Title: Plasma small molecules in fasted young adult female normal littermates of Snell dwarf mice

Snell dwarf mice carry a mutation in the pituitary transcription factor Pit1. As a result they make little growth hormone, prolactin or thyroid-stimulating hormone, and they live unusually long. The animals sampled are their phenotypically normal female littermates. Plasma was taken after a 4-hour fast and profiled by reversed-phase LC-MS in positive ion mode.

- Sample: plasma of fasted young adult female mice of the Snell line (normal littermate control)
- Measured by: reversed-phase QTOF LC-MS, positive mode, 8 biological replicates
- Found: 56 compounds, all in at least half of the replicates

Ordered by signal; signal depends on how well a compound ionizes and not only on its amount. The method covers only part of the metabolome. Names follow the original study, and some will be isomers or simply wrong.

- Isoleucine
- Leucine
- Tyrosine
- CAR 3:0 (tentative)
- Butyrylcarnitine (tentative)
- Glucose
- Carnitine
- Pyridoxal [seen in 7 of 8]
- Pantothenic acid
- 5-Aminopentanoic acid
- LPC 16:0
- Valine
- Creatine [seen in 7 of 8]
- Tryptophan
- Cholesterol
- MG 18:1
- Hexanoylcarnitine (tentative)
- Isovalerylcarnitine (tentative)
- Proline
- Pipecolic acid
- Citric acid [seen in 7 of 8]
- Uric acid [seen in 7 of 8]
- N-Acetylphenylalanine
- 2-Hydroxyquinoline
- Phenylalanine
- Azelaic acid
- N-Acetylserine [seen in 7 of 8]
- 5-Hydroxytryptophan [seen in 7 of 8]
- AMP
- Thymidine
- N-Acetyltryptophan
- Urocanic acid [seen in 6 of 8]
- Elaidic acid
- Prostaglandin E2
- Epinephrine [seen in 7 of 8]
- Lysine
- LPC 20:0
- Suberic acid
- Choline
- CAR 12:0
- 1-Methyladenosine [seen in 7 of 8]
- Sarcosine
- 3-Hydroxybenzaldehyde
- Deoxyguanosine
- Methyl indole-3-acetate [seen in 5 of 8]
- 1-Methylnicotinamide
- Glutathione disulfide
- Guanine
- Progesterone [seen in 7 of 8]
- LPE 18:0 [seen in 7 of 8]
- 4-Pyridoxic acid [seen in 6 of 8]
- Uridine
- Deoxyuridine [seen in 5 of 8]
- DG 16:0_16:0
- Ornithine
- Norepinephrine [seen in 5 of 8]

Isoleucine and leucine give the strongest signals, and tyrosine, propionylcarnitine, butyrylcarnitine, glucose and carnitine follow. Ranking by peak area favours readily ionised compounds, so it is not a guide to concentration. Norepinephrine gives the weakest signal, and epinephrine ranks in the lower half.